## PADG_08125 – Elongation factor 2, Paracoccidioides brasiliensis

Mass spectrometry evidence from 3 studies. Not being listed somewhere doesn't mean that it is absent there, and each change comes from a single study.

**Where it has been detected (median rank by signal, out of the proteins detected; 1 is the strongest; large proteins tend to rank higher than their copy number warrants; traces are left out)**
  yeast cells; rank 30 of 1200 (1 study)
  cultured cells; rank 38 of 1000 (2 studies, 20 to 56)

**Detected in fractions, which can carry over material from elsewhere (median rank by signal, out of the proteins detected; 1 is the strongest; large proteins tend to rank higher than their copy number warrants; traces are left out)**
  cultured cells, extracellular vesicles; rank 15 of 660 (1 study)